## Glutaminase kidney isoform, mitochondrial (Gls) in Mus musculus (entries 1 to 236 of 473)

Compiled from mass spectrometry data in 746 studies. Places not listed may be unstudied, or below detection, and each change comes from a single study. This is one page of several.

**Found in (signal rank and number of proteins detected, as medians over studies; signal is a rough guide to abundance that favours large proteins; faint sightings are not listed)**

- mixed forebrain culture  rank 120 of 3300 (1 study)
- prefrontal cortex  rank 190 of 5600 (4 studies, 70 to 240)
- ML-1 cells  rank 250 of 7000 (1 study)
- medial prefrontal cortex  rank 150 of 2400 (1 study)
- cultured hippocampal neurons  rank 210 of 4400 (1 study)
- olfactory bulb  rank 200 of 3600 (3 studies, 140 to 880)
- thalamus  rank 260 of 5200 (2 studies, 260 to 270)
- corpus callosum  rank 260 of 5100 (2 studies, 230 to 290)
- cerebral cortex  rank 260 of 4400 (16 studies, middle half 200 to 520)
- cone photoreceptors  rank 130 of 1100 (1 study)
- tenocytes  rank 310 of 6200 (1 study)
- hippocampus  rank 280 of 4100 (48 studies, middle half 200 to 360)
- frontal cortex  rank 290 of 4200 (3 studies, 110 to 340)
- kidney tubules  rank 370 of 6100 (2 studies, 360 to 380)
- hippocampal neurons  rank 410 of 7300 (2 studies, 310 to 500)
- motor cortex  rank 220 of 2100 (1 study)
- brain  rank 330 of 4400 (46 studies, middle half 210 to 480)
- striatum  rank 340 of 4700 (11 studies, middle half 240 to 420)
- NSC-34 cells  rank 400 of 6300 (1 study)
- MEF cells  rank 400 of 5100 (1 study)
- primary neurons  rank 410 of 5000 (2 studies, 380 to 430)
- hippocampal CA pyramidal cell layer  rank 350 of 3800 (1 study)
- ventral tegmental area  rank 330 of 3200 (1 study)
- retina  rank 320 of 3000 (16 studies, middle half 250 to 500)
- LLC cells  rank 450 of 5500 (1 study)
- cortex  rank 300 of 2500 (5 studies, 74 to 430)
- kidney medullary cells  rank 400 of 4200 (1 study)
- forebrain excitatory neurons  rank 430 of 4700 (1 study)
- KP-1 cells  rank 390 of 3600 (1 study)
- cerebellum  rank 380 of 3500 (12 studies, middle half 230 to 610)
- Y1 cells  rank 390 of 3400 (1 study)
- neural retina  rank 550 of 6200 (2 studies, 300 to 790)
- IMG microglial cells  rank 620 of 7700 (2 studies, 350 to 880)
- KPK cells  rank 440 of 3700 (1 study)
- colon epithelium (Mus musculus with Citrobacter rodentium)  rank 590 of 6300 (1 study)
- dorsal root ganglion  rank 670 of 7900 (3 studies, 330 to 680)
- small intestine epithelium  rank 500 of 4200 (2 studies, 480 to 520)
- dentate gyrus  rank 470 of 3800 (2 studies, 190 to 750)
- E0771 cells  rank 590 of 6000 (1 study)
- mIMCD-3 cells  rank 540 of 5100 (2 studies, 390 to 690)
- nucleus accumbens  rank 310 of 1700 (4 studies, 240 to 390)
- activated B cells  rank 680 of 7800 (2 studies, 580 to 780)
- granulosa cells  rank 440 of 3200 (1 study)
- ventral mesencephalon  rank 300 of 1500 (1 study)
- caudate putamen  rank 300 of 1500 (1 study)
- Purkinje cells  rank 410 of 2600 (1 study)
- forebrain  rank 560 of 4700 (2 studies, 190 to 920)
- BMA3.1A7 cells  rank 610 of 5500 (1 study)
- hepatoma cells  rank 770 of 8600 (1 study)
- ileum  rank 650 of 6100 (1 study)
- medial forebrain bundle  rank 330 of 1500 (1 study)
- Neuro-2a cells  rank 620 of 5200 (4 studies, 440 to 750)
- J774A.1 cells  rank 660 of 5900 (1 study)
- midbrain  rank 620 of 5100 (1 study)
- B cells  rank 700 of 6000 (3 studies, 580 to 900)
- cortico-hippocampal neurons  rank 560 of 3800 (1 study)
- Ba/F3 cells  rank 640 of 4900 (3 studies, 600 to 800)
- B16-F10 cells  rank 780 of 7400 (1 study)
- MIN6 cells  rank 690 of 5600 (2 studies, 380 to 1000)
- activated splenocytes  rank 660 of 5000 (1 study)
- cortical neurons  rank 660 of 4900 (9 studies, middle half 550 to 860)
- bone marrow-derived dendritic cells (Mus musculus with Murine coronavirus)  rank 480 of 2600 (1 study)
- LM3 cells  rank 720 of 5800 (1 study)
- primary myoblasts  rank 680 of 5000 (2 studies, 540 to 820)
- NCU10K cells  rank 570 of 3600 (1 study)
- Pfa1 cells  rank 610 of 4100 (1 study)
- CLU177 cells  rank 630 of 4100 (1 study)
- nucleus pulposus  rank 640 of 4300 (1 study)
- Pfa1 embryonic fibroblasts  rank 440 of 1900 (1 study)
- NIH-3T3 cells  rank 650 of 4300 (9 studies, middle half 440 to 790)
- MutuDC cells  rank 810 of 6400 (1 study)
- B16 cells  rank 760 of 5600 (1 study)
- γδT17 cells  rank 790 of 6100 (1 study)
- pericytes  rank 720 of 5000 (1 study)
- CD8+ T cells  rank 820 of 6500 (15 studies, middle half 600 to 1100)
- intestinal organoids  rank 690 of 4600 (3 studies, 600 to 900)
- marginal zone B cells  rank 720 of 4900 (1 study)
- splenic marginal zone B cells  rank 720 of 4900 (1 study)
- lymph node fibroblastic reticular cells  rank 550 of 2800 (1 study)
- somatosensory cortex  rank 170 of 250 (1 study)
- hypothalamus  rank 660 of 3900 (9 studies, middle half 500 to 960)
- fibroblasts  rank 870 of 6400 (2 studies, 860 to 880)
- macrophages  rank 810 of 5500 (2 studies, 600 to 1000)
- liver-recruited macrophages  rank 750 of 4600 (1 study)
- liver endothelial cells  rank 730 of 4100 (1 study)
- mast cells  rank 930 of 6600 (1 study)
- CD4+ T cells  rank 900 of 6100 (9 studies, middle half 820 to 1100)
- suprachiasmatic nucleus  rank 450 of 1500 (1 study)
- kidney (Mus musculus with Mouse kidney parvovirus)  rank 530 of 2100 (1 study)
- Th2 cells  rank 990 of 7200 (2 studies, 700 to 1300)
- cardiac endothelial cells  rank 540 of 2100 (1 study)
- kidney  rank 800 of 4600 (29 studies, middle half 580 to 1000)
- N9 microglia  rank 940 of 6300 (1 study)
- kidney glomerulus  rank 1100 of 8800 (1 study)
- C2C12 cells  rank 940 of 6100 (2 studies, 710 to 1200)
- ovary  rank 1000 of 6900 (2 studies, 780 to 1200)
- cerebral microvessels  rank 580 of 2300 (1 study)
- RAW264.7 cells  rank 870 of 5100 (4 studies, 710 to 1700)
- embryonic fibroblasts  rank 850 of 4800 (26 studies, middle half 620 to 1100)
- Hoxb8-derived macrophages  rank 880 of 5100 (2 studies, 840 to 910)
- spleen T cells  rank 710 of 3300 (1 study)
- cortical neurons (Mus musculus with West Nile virus)  rank 860 of 4800 (1 study)
- glomeruli  rank 1200 of 9700 (1 study)
- bone marrow-derived dendritic cells  rank 670 of 2900 (2 studies, 450 to 880)
- orthotopic ovarian tumor  rank 380 of 930 (1 study)
- colon epithelial cells  rank 870 of 4700 (5 studies, 710 to 1300)
- Th17 cells  rank 860 of 4600 (2 studies, 650 to 1100)
- small cell lung cancer cells  rank 970 of 5700 (1 study)
- hippocampal slice culture  rank 540 of 1800 (1 study)
- calvarial osteoblasts  rank 900 of 4800 (1 study)
- preCFU-E bone marrow progenitors  rank 860 of 4400 (1 study)
- dentate gyrus granule cell layer  rank 800 of 3700 (1 study)
- neuroblastoma tumor  rank 1200 of 8200 (2 studies, 870 to 1500)
- T-cell blasts  rank 850 of 4100 (1 study)
- T cells  rank 940 of 5100 (4 studies, 700 to 1500)
- bone marrow-derived macrophages  rank 870 of 4300 (12 studies, middle half 800 to 1500)
- brainstem  rank 760 of 3300 (1 study)
- spleen B cells  rank 1000 of 5900 (2 studies, 970 to 1100)
- spinal cord  rank 770 of 3300 (5 studies, 450 to 1100)
- brain endothelial cells  rank 890 of 4300 (5 studies, 660 to 1600)
- pulmonary artery smooth muscle cells  rank 640 of 2200 (1 study)
- blood progenitor cells  rank 1200 of 8300 (1 study)
- hematopoietic progenitor cells  rank 1100 of 6600 (1 study)
- lens  rank 760 of 3100 (2 studies, 630 to 880)
- bone marrow-derived macrophages (Mus musculus with Mycobacterium avium)  rank 630 of 2100 (1 study)
- osteoclasts  rank 800 of 3400 (1 study)
- skin fibroblasts  rank 1000 of 5400 (1 study)
- cytotoxic T cells  rank 1100 of 6600 (5 studies, 860 to 1400)
- CT26 cells  rank 650 of 2100 (1 study)
- naive CD8+ T cells  rank 970 of 4700 (2 studies, 850 to 1100)
- iKras PDAC cells  rank 1000 of 5100 (1 study)
- immortalized bone marrow-derived macrophages  rank 950 of 4400 (5 studies, 500 to 1400)
- EpH4 cells  rank 610 of 1800 (1 study)
- distal colon  rank 1100 of 6000 (1 study)
- proximal colon  rank 1100 of 5900 (1 study)
- muscle satellite cells  rank 740 of 2700 (1 study)
- spermatocytes  rank 1200 of 7000 (1 study)
- podocytes  rank 1100 of 5500 (2 studies, 820 to 1300)
- thoracic aorta  rank 1300 of 7900 (1 study)
- spermatogonia  rank 1100 of 5900 (2 studies, 820 to 1500)
- immortalized macrophages  rank 1000 of 4900 (1 study)
- BV-2 cells  rank 1200 of 6000 (5 studies, 300 to 1300)
- lymph node T cells  rank 1300 of 7000 (1 study)
- natural killer cells  rank 1000 of 4600 (2 studies, 970 to 1100)
- TtT/GF cells  rank 680 of 2000 (1 study)
- GT1-7 cells  rank 940 of 3700 (1 study)
- liver sinusoidal endothelial cells  rank 1300 of 6500 (1 study)
- peritoneal macrophages  rank 1300 of 6800 (1 study)
- dorsal root ganglion macrophages  rank 680 of 1900 (1 study)
- pancreatic cancer cells  rank 1300 of 7100 (1 study)
- reticulocytes  rank 800 of 2500 (1 study)
- preosteoclasts  rank 1200 of 5600 (1 study)
- cortical astrocytes  rank 1300 of 6500 (1 study)
- rod photoreceptors  rank 540 of 1100 (1 study)
- preMegE bone marrow progenitors  rank 1100 of 4200 (1 study)
- splenic red pulp macrophages  rank 1300 of 6400 (1 study)
- spinal cord macrophages  rank 1500 of 8400 (1 study)
- pancreatic cancer organoids  rank 1200 of 5100 (1 study)
- intestinal epithelial cells  rank 1400 of 7300 (1 study)
- reprogrammed hepatocytes  rank 1000 of 3800 (1 study)
- cultured microglia  rank 1400 of 7000 (1 study)
- pancreatic islets  rank 1300 of 5900 (5 studies, 1100 to 1900)
- mesangial cells  rank 990 of 3500 (1 study)
- Hepa 1-6 cells  rank 1300 of 6100 (2 studies, 770 to 1900)
- thymus  rank 1500 of 7800 (3 studies, 750 to 1800)
- spleen  rank 1400 of 6600 (11 studies, middle half 1000 to 1700)
- embryo head  rank 1500 of 7400 (1 study)
- jejunum  rank 1300 of 5400 (3 studies, 1200 to 2000)
- 3T3-L1 adipocytes  rank 960 of 3000 (1 study)
- cardiomyocytes  rank 1100 of 3900 (2 studies, 830 to 1400)
- glomerular endothelial cells  rank 1100 of 4000 (1 study)
- peritoneal exudate cells  rank 1200 of 4700 (1 study)
- bone marrow pro/pre-B cells  rank 1200 of 4200 (1 study)
- glomerulus  rank 1200 of 4200 (5 studies, 420 to 3500)
- rectus femoris muscle  rank 950 of 2700 (1 study)
- bEnd.3 cells  rank 1300 of 5300 (2 studies, 1100 to 1600)
- Hoxb8 progenitor cells  rank 1300 of 4800 (1 study)
- MPC3 cells  rank 930 of 2500 (1 study)
- cecum  rank 1200 of 4200 (1 study)
- RAW264.7 cells (Mus musculus with Streptococcus suis)  rank 990 of 2800 (1 study)
- AML cells  rank 1400 of 5600 (1 study)
- gonadal white adipocytes  rank 1700 of 7600 (1 study)
- superior mesenteric artery  rank 940 of 2400 (1 study)
- leukemia stem cells  rank 1500 of 6100 (2 studies, 840 to 2100)
- diaphragm  rank 1500 of 6100 (1 study)
- left atrium  rank 1400 of 5300 (2 studies, 1200 to 1700)
- aortic arch  rank 820 of 1700 (1 study)
- RIL-175 cells  rank 870 of 1900 (1 study)
- right atrium  rank 1500 of 5500 (2 studies, 1300 to 1700)
- bone marrow monocytes  rank 1300 of 4100 (1 study)
- cancer-associated fibroblasts  rank 1500 of 5500 (1 study)
- large intestine  rank 1700 of 7300 (1 study)
- renal proximal tubule cells  rank 920 of 2000 (1 study)
- circle of Willis  rank 1300 of 4000 (1 study)
- heart left ventricle  rank 1400 of 4200 (5 studies, 1200 to 3100)
- lung tumor-derived cells  rank 890 of 1800 (1 study)
- middle cerebral artery  rank 690 of 1100 (1 study)
- aortic root  rank 1000 of 2400 (1 study)
- sciatic nerve  rank 1700 of 6400 (5 studies, 700 to 1700)
- splenic CD4+ T cells  rank 870 of 1700 (1 study)
- retinal progenitor cells  rank 1500 of 4700 (1 study)
- AML12 cells  rank 1400 of 4100 (3 studies, 1000 to 1500)
- C2C12 myotubes  rank 1300 of 3700 (4 studies, 1100 to 1400)
- left ventricle  rank 1500 of 4800 (5 studies, 1200 to 1700)
- lung fibroblasts  rank 1800 of 7100 (1 study)
- muscle stem cells  rank 1700 of 5900 (2 studies, 1300 to 2000)
- somites  rank 1900 of 7500 (1 study)
- pre-B cells  rank 1200 of 3000 (2 studies, 830 to 1500)
- cardiac outflow tract  rank 1700 of 6200 (1 study)
- lineage-negative bone marrow cells  rank 1400 of 4000 (1 study)
- activated CD4+ T cells  rank 1500 of 4600 (2 studies, 1200 to 1800)
- back skin dermis  rank 950 of 1900 (1 study)
- spinal cord neural stem cells  rank 1600 of 5400 (1 study)
- anterior presomitic mesoderm  rank 1900 of 7500 (1 study)
- aorta  rank 1400 of 4000 (4 studies, 1100 to 2500)
- trachea  rank 830 of 1300 (1 study)
- right ventricle  rank 1600 of 4900 (3 studies, 1300 to 1800)
- Hoxb8-FL cells  rank 1200 of 2600 (1 study)
- ear dermis  rank 1000 of 2000 (1 study)
- bone marrow  rank 1600 of 4400 (4 studies, 930 to 2700)
- blood basophils  rank 1500 of 3700 (1 study)
- posterior presomitic mesoderm  rank 2100 of 7400 (1 study)
- embryonic cerebral cortex  rank 1900 of 6200 (2 studies, 1800 to 2000)
- colon  rank 1500 of 3900 (9 studies, middle half 1500 to 1700)
- blood myeloid cells  rank 1900 of 6000 (1 study)
- small intestine  rank 1900 of 6000 (2 studies, 1600 to 2200)
- pluripotent stem cells  rank 2100 of 7000 (1 study)
- microglia  rank 1800 of 5200 (9 studies, middle half 1300 to 1900)
- intestine  rank 1900 of 6000 (4 studies, 1100 to 2000)
- heart  rank 1600 of 3900 (29 studies, middle half 1200 to 1800)
- paw skin  rank 2100 of 6900 (2 studies, 1600 to 2600)
- head  rank 1900 of 5800 (1 study)
- lung  rank 1900 of 5700 (18 studies, middle half 1600 to 2300)
- forearm bone  rank 2000 of 6400 (1 study)
- lung adenocarcinoma cells  rank 1900 of 5500 (1 study)
- stomach  rank 2200 of 7700 (3 studies, 1800 to 2500)